DNA fragmentation factor subunit alpha (Dffa), Mus musculus

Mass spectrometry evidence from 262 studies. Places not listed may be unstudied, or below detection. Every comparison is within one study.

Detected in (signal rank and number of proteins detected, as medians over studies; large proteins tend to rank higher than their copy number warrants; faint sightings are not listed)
* marginal zone B cells  #710 of 4900 (1 study)
* splenic marginal zone B cells  #710 of 4900 (1 study)
* spleen T cells  #610 of 3300 (1 study)
* spleen B cells  #970 of 5900 (2 studies, 850 to 1100)
* naive CD8+ T cells  #990 of 4700 (2 studies, 680 to 1300)
* CD4+ T cells  #1300 of 6600 (8 studies, middle half 1100 to 1600)
* dorsal root ganglion  #1500 of 7900 (3 studies, 1300 to 1800)
* B cells  #1400 of 6000 (3 studies, 590 to 1800)
* activated B cells  #1700 of 7800 (2 studies, 1400 to 2000)
* T cells  #1400 of 5100 (4 studies, 910 to 2900)
* T-cell blasts  #1200 of 4100 (1 study)
* soleus muscle  #1400 of 4500 (6 studies, 720 to 2000)
* sciatic nerve  #1700 of 6400 (5 studies, 1100 to 2000)
* rectus femoris muscle  #1200 of 2700 (1 study)
* peritoneal exudate cells  #1700 of 4700 (1 study)
* peripheral nerve  #1400 of 2900 (1 study)
* Hepa 1-6 cells  #2200 of 7800 (1 study)
* pluripotent stem cells  #2200 of 7000 (1 study)
* naive CD4+ T cells  #1600 of 3500 (4 studies, 1000 to 2100)
* skeletal muscle  #1700 of 3700 (10 studies, middle half 1600 to 2000)
* spleen  #2200 of 6100 (11 studies, middle half 1500 to 2700)
* cytotoxic T cells  #2300 of 6700 (4 studies, 590 to 3800)
* activated splenocytes  #2000 of 5000 (1 study)
* peritoneal macrophages  #2400 of 6800 (1 study)
* intestine  #2500 of 7600 (3 studies, 2100 to 3300)
* tibialis anterior muscle  #1300 of 2000 (1 study)
* spinal cord  #1700 of 3400 (4 studies, 1300 to 2300)
* bone marrow pro/pre-B cells  #1900 of 4200 (1 study)
* natural killer cells  #2100 of 4600 (2 studies, 1500 to 2600)
* midbrain  #2200 of 5100 (1 study)
* peritoneal mast cells  #2100 of 4700 (1 study)
* pancreatic cancer organoids  #2200 of 5100 (1 study)
* quadriceps muscle  #2000 of 4000 (3 studies, 1400 to 2100)
* thymus  #2800 of 7800 (3 studies, 1600 to 5300)
* γδT17 cells  #2400 of 6100 (1 study)
* C2C12 cells  #2500 of 6100 (2 studies, 2400 to 2600)
* lymph node T cells  #2700 of 7000 (1 study)
* heart left ventricle  #2200 of 4600 (2 studies, 2100 to 2300)
* muscle  #1900 of 3500 (1 study)
* blood progenitor cells  #3000 of 8300 (1 study)
* CD8+ T cells  #2700 of 6700 (12 studies, middle half 1700 to 3100)
* microglia  #2700 of 6300 (7 studies, 1300 to 4400)
* mast cells  #2700 of 6600 (1 study)
* hepatoma cells  #3100 of 8600 (1 study)
* gastrocnemius muscle  #2100 of 3800 (4 studies, 1800 to 2300)
* heart  #2400 of 4700 (13 studies, middle half 1900 to 3200)
* retina  #2300 of 4600 (8 studies, middle half 2000 to 2900)
* preMegE bone marrow progenitors  #2200 of 4200 (1 study)
* bone marrow inflammatory monocytes  #2900 of 6700 (1 study)
* diaphragm  #2800 of 6100 (1 study)
* splenic red pulp macrophages  #2900 of 6400 (1 study)
* muscle-tendon junction  #2100 of 3400 (1 study)
* induced regulatory T cells  #2200 of 3800 (1 study)
* preCFU-E bone marrow progenitors  #2400 of 4400 (1 study)
* lung neutrophils  #2400 of 4200 (1 study)
* neuroblastoma tumor  #3400 of 8200 (2 studies, 2000 to 4900)
* BV-2 cells  #3400 of 8100 (1 study)
* morula  #2200 of 3300 (1 study)
* activated CD4+ T cells  #2600 of 4600 (2 studies, 2200 to 3000)
* right ventricle  #2700 of 4900 (2 studies, 2400 to 2900)
* embryo head  #3300 of 7400 (1 study)
* Ba/F3 cells  #2800 of 5300 (2 studies, 2800 to 2900)
* AML cells  #2900 of 5600 (1 study)
* left ventricle  #2700 of 4900 (3 studies, 2400 to 2900)
* bone marrow neutrophils  #2600 of 4200 (1 study)
* femur  #3200 of 6200 (1 study)
* embryo  #3000 of 5700 (1 study)
* pancreatic epithelial cells  #3000 of 5400 (1 study)
* cardiac outflow tract  #3300 of 6200 (1 study)
* subcutaneous white adipose tissue  #3500 of 7100 (2 studies, 2900 to 4100)
* blood myeloid cells  #3300 of 6000 (1 study)
* alveolar type 2 cells  #2600 of 3700 (1 study)
* pelvis  #3300 of 6100 (1 study)
* spinal cord stem cell cultures  #3000 of 4900 (1 study)
* CGR8 cells  #3300 of 6000 (1 study)
* cerebellum  #3400 of 6000 (3 studies, 3300 to 3400)
* cultured microglia  #3700 of 7000 (1 study)
* prefrontal cortex  #3300 of 5700 (2 studies, 3000 to 3600)
* neural retina  #3500 of 6200 (2 studies, 2100 to 4800)
* macrophages  #3300 of 5500 (2 studies, 2700 to 3900)
* cortex  #3600 of 6700 (1 study)
* forearm bone  #3600 of 6400 (1 study)
* testis  #3800 of 7200 (3 studies, 3600 to 4900)
* podocytes  #3900 of 7400 (1 study)
* E0771 cells  #3500 of 6000 (1 study)
* round spermatids  #3800 of 7000 (1 study)
* lung tumor  #3400 of 5500 (1 study)
* kidney  #3900 of 7400 (6 studies, 3000 to 5500)
* cerebral cortex  #3800 of 6900 (4 studies, 2400 to 4700)
* kidney glomerulus  #4300 of 8800 (1 study)
* nucleus accumbens  #3400 of 5400 (1 study)
* somites  #4000 of 7500 (1 study)
* lung  #3800 of 6600 (8 studies, middle half 3400 to 4800)
* Hoxb8 progenitor cells  #3300 of 4800 (1 study)
* immortalized bone marrow-derived macrophages  #3400 of 5100 (3 studies, 2500 to 4100)
* striatum  #4000 of 7000 (2 studies, 2500 to 5400)
* bone marrow-derived macrophages  #3800 of 6400 (4 studies, 2800 to 4500)
* spermatogonia  #3700 of 5900 (2 studies, 2500 to 4900)
* left atrium  #3600 of 5500 (1 study)
* colon epithelial cells  #4100 of 7300 (2 studies, 3700 to 4500)
* anterior presomitic mesoderm  #4200 of 7500 (1 study)
* Neuro-2a cells  #4100 of 7200 (2 studies, 3400 to 4800)
* hematopoietic progenitor cells  #3900 of 6600 (1 study)
* brain  #4200 of 7400 (5 studies, 2700 to 5100)
* embryonic stem cells  #3800 of 6200 (8 studies, middle half 3000 to 4100)
* colon  #4700 of 9400 (2 studies, 4600 to 4800)
* hippocampus  #4100 of 7000 (6 studies, 3000 to 4900)
* IMG microglial cells  #4400 of 8100 (1 study)
* pancreatic islets  #3800 of 5900 (3 studies, 3600 to 4000)
* MH22a cells  #3900 of 6300 (1 study)
* spinal cord macrophages  #4500 of 8400 (1 study)
* paw skin  #4100 of 6900 (2 studies, 3800 to 4500)
* glomeruli  #4900 of 9700 (1 study)
* astrocytes  #4000 of 6200 (1 study)
* small intestine  #3600 of 5200 (1 study)
* gonadal white adipocytes  #4400 of 7600 (1 study)
* cortical neurons  #4700 of 8600 (1 study)
* spermatocytes  #4300 of 7000 (1 study)
* liver  #4200 of 6500 (20 studies, middle half 3700 to 4700)
* glomerulus  #4100 of 6300 (3 studies, 3100 to 4600)
* B16 cells  #3900 of 5600 (1 study)
* N9 microglia  #4200 of 6300 (1 study)
* liver sinusoidal endothelial cells  #4200 of 6500 (1 study)
* embryonic fibroblasts  #4600 of 7700 (4 studies, 3100 to 5400)
* ovary  #4400 of 6900 (2 studies, 4000 to 4900)
* Th2 cells  #4500 of 7200 (2 studies, 4400 to 4600)
* large intestine  #4600 of 7300 (1 study)
* posterior presomitic mesoderm  #4700 of 7400 (1 study)
* MutuDC cells  #4400 of 6400 (1 study)
* gonadal adipose tissue  #4400 of 6400 (1 study)
* ML-1 cells  #4700 of 7000 (1 study)
* forebrain  #4900 of 7600 (1 study)
* stomach  #5100 of 8000 (2 studies, 5000 to 5200)
* primary neurons  #5500 of 9200 (1 study)
* pancreatic cancer cells  #4900 of 7100 (1 study)
* B16-F10 cells  #5000 of 7400 (1 study)
* thalamus  #5500 of 8800 (1 study)

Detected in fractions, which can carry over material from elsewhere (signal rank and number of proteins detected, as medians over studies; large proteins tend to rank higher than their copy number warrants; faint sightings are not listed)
* bone marrow, cytoplasm  #1900 of 7300 (1 study)

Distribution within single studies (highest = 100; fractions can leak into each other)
* spleen 100, thymus 48, lung 14
* microglia 100, BV-2 cells 19, cultured microglia 14
* skeletal muscle 100, heart 65, liver 38, kidney 37, down to bone marrow 18
* sciatic nerve 100, dorsal root ganglion 74, dorsal spinal cord 20, paw skin 11

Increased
* midostaurin (100 nM, 24 h) vs untreated [subcellular fractions of mouse Ba/F3 cells expressing FLT3-ITD in the juxtamembrane domain]: 1.6x (n=3)
* 4 weeks vs 1 week of age [brain of C57BL/6J mice]: 1.6x (n=9)
* differentiated enterocyte-like state (Wnt inhibition with IWP-2) vs crypt-like state (Wnt stimulation with CHIR99021) [mini-gut organoids grown from mouse Lgr5+ intestinal stem cells in Matrigel]: 1.6x (n=3)
* differentiated (Wnt inhibition, IWP-2) vs crypt-like (Wnt stimulation, CHIR99021) [mini-gut organoids grown in Matrigel from mouse Lgr5+ intestinal stem cells]: 1.6x (n=3)
* 14-week-old vs 4-week-old females [sciatic nerve of C57BL/6J mice]: 2.1x (n=3)
* 4 weeks vs 1 week of age [spleen of C57BL/6J mice]: 1.6x (n=10)

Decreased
* LPS + IL-4 stimulation vs naive [primary B cells from mouse lymph nodes, activated in culture]: 2.9x (n=3)
* activated vs naive [primary B cells from mouse lymph nodes]: 2.2x (n=3)
* LPS and IL-4 (24 h) vs naive [CD19+ B cells sorted from lymph nodes of adult C57BL/6 mice]: 2.2x (n=3)
* anti-CD40 (40 h) vs naive [B cells purified from lymph nodes of adult C57BL/6 mice]: 1.9x (n=3)
* anti-CD40 + IL-4 (40 h) vs naive [B cells purified from lymph nodes of adult C57BL/6 mice]: 3.2x (n=3)
* anti-IgM (40 h) vs naive [B cells purified from lymph nodes of adult C57BL/6 mice]: 4.1x (n=3)
* anti-IgM + anti-CD40 (40 h) vs naive [B cells purified from lymph nodes of adult C57BL/6 mice]: 5x (n=3); this study has 2 more such comparisons
* Compound 27 Elovl1 inhibitor (7 days) vs vehicle [membrane fraction of bone marrow cells from INR leukemic mice co-cultured with bone marrow endothelial cells]: 1.7x (n=3)
* leukemia with homozygous mutant IL7R vs control pro/pre-B cells [sorted CD45-intermediate B220-intermediate IgM-negative pro- and pre-B cell precursors from bone marrow of mice]: 1.5x (n=3)
* CD3/CD28 activation for 24 h vs non-stimulated, empty vector [primary CD4+ T cells from mice transduced with an empty vector]: 1.5x (n=4)
* CD3/CD28 activation for 48 h vs non-stimulated, empty vector [primary CD4+ T cells from mice transduced with an empty vector]: 1.7x (n=4)
* CD3/CD28 stimulation for 48 h vs not stimulated, Foxk1 knockout [CD8+ T cells from wild-type mice]: 4.6x (n=4)
* CYLD-deficient vs wild-type, day 3 of reprogramming [mouse embryonic fibroblasts and early iPSC colonies during reprogramming with Yamanaka factors]: 1.9x (n=3)
* CYLD-deficient vs wild-type, day 4 of reprogramming [mouse embryonic fibroblasts and early iPSC colonies during reprogramming with Yamanaka factors]: 1.9x (n=3)
* serum/LIF steady state vs 2iL ground state [mouse E14Tg2a embryonic stem cells]: quantified only in 2iL ground state (n=3)
* 2iL to serum/LIF for 1 day vs 2iL [mouse E14Tg2a embryonic stem cells]: quantified only in 2iL ground state (n=3)
* 2iL to serum/LIF for 3 days vs 2iL [mouse E14Tg2a embryonic stem cells]: quantified only in 2iL ground state (n=3)
* 2iL to serum/LIF for 7 days vs 2iL [mouse E14Tg2a embryonic stem cells]: quantified only in 2iL ground state (n=3)
* 2i + LIF medium vs serum + LIF medium [46C mouse embryonic stem cells]: 1.7x (n=2)
* epiblast-like cells (48 h differentiation) vs naive embryonic stem cells, both wild type [epiblast-like cells differentiated for 48 h from mouse J1 embryonic stem cells vs naive mouse J1 embryonic stem cells cultured in 2i/LIF]: 2.2x (n=3)
* heterozygous Chchd10 mutant knock-in vs wild type [heart tissue of mice]: 1.6x (n=4)
* transfected Kdo2-lipid A (1 ng/mL, 24 h) vs untreated [immortalized bone-marrow-derived macrophages from mice]: 2.2x (n=3)
* Pam3CSK4 priming then transfected Kdo2-lipid A vs untreated [immortalized bone-marrow-derived macrophages from mice]: 1.6x (n=3)
* Pam3CSK4 priming then transfected lipid IVa vs untreated [immortalized bone-marrow-derived macrophages from mice]: 2x (n=3)
* 4 weeks vs 1 week of age [kidney of C57BL/6J mice]: 1.6x (n=10)
* hepatocyte Tsc1 knockout with RagA GTP vs wild type [livers of adult female mice after 24 h fasting]: 1.4x (n=4)
* osmotic stress (sucrose 450 mosm/L, 24 h) vs control medium, both Bpgm knockdown [mouse embryonic fibroblast (MEF) cells]: 3.3x (n=5)
* APP NL-G-F knock-in vs wild type, 12 months old [CD11b-positive microglia isolated from cerebrum of mice]: 1.6x (n=3)
* 24 h activation with anti-CD3/CD28 vs resting, young mice [naive CD4+ T cells purified from spleens of mice]: 2.5x (n=3)
* 24 h 2D culture of primary hepatocytes vs whole liver [primary hepatocytes isolated from liver of adult male C57BL/6NTac mice and 2D-cultured vs liver of adult male C57BL/6NTac mice]: 3x (n=8)
* activated (CD11a-positive) vs control (CD11a-negative) CD4+ T cells, in wild-type mice [flow-sorted splenic CD4+ T cells from Plasmodium chabaudi-infected mice at day 6 of infection]: 3x (n=3)
* activated (CD11a-positive) vs control (CD11a-negative) CD4+ T cells, in P2rx7 knockout mice [flow-sorted splenic CD4+ T cells from Plasmodium chabaudi-infected mice at day 6 of infection]: quantified only in P2rx7-/- control (n=3)
* high-fat diet vs control diet [subcutaneous white adipose tissue of adult male C57BL/6 mice]: 4.1x (n=6)

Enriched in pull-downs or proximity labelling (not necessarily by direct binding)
* Advillin-Cre TurboID vs Cre-negative control, both given biotin water [streptavidin pull-downs from L3-L5 dorsal root ganglia of adult mice fed biotin water]: quantified only in TurboID neurons (n=8)

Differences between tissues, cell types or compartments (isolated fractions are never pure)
* dorsal spinal cord vs dorsal root ganglia [Mus musculus]: 3.6x lower (n=6)
* kidney vs brain [Mus musculus]: 1.4x lower (n=2)
* lung vs liver, ZT7 [Mus musculus nuclear extract]: 1.5x higher (n=3)
* nucleus vs cytosol [mouse neural stem cells]: 1.9x lower (n=4)
* outer nuclear layer vs photoreceptor segments, in control mice [Mus musculus]: 8.9x higher (n=6)
* right atrium vs right ventricle [heart tissue of mice]: 2x lower (n=3)
* exosomes vs parental cell lysate [Mus musculus T-cell blasts]: 470x lower (n=3)
* TIS vs parental cell lysate [Mus musculus T-cell blasts]: 140x lower (n=3)
* thymus vs spleen [Mus musculus]: 2.2x lower (n=3)

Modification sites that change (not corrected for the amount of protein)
* S217 phosphorylation (O54786): etoposide (0.5 µM, 4 h) vs untreated [mouse embryonic stem cells grown in SILAC medium]: 14x higher (n=2)
* S314 phosphorylation (O54786): dexamethasone vs untreated, both insulin-stimulated [mouse 3T3-L1 adipocytes differentiated in culture]: 1.8x higher (n=4)
* S314 phosphorylation (O54786): dexamethasone vs untreated, both unstimulated [mouse 3T3-L1 adipocytes differentiated in culture]: 1.8x higher (n=4)
* S314 phosphorylation (O54786): Ybx1 shRNA knockdown vs non-targeting shRNA [mouse Ba/F3 pro-B cells expressing JAK2 V617F]: 1.8x lower (n=4)
* S314 phosphorylation (O54786): hepatocyte Lkb1 knockout vs wild type, fasted [liver of adult male fasted mice with inducible hepatocyte-specific Lkb1 deletion or Cre-negative Lkb1 flox littermate controls]: quantified only in WT fasted (n=4)
* S314 phosphorylation (O54786): Fgfr2 lacking exon 18 overexpression vs GFP [mouse NMuMG mammary epithelial cells stably expressing the indicated construct]: 2x lower (n=4)
* S8 phosphorylation (O54786): JAK2 V617F vs wild-type JAK2, both untreated [mouse Ba/F3 pro-B cells expressing JAK2]: quantified only in V617F untreated (n=4)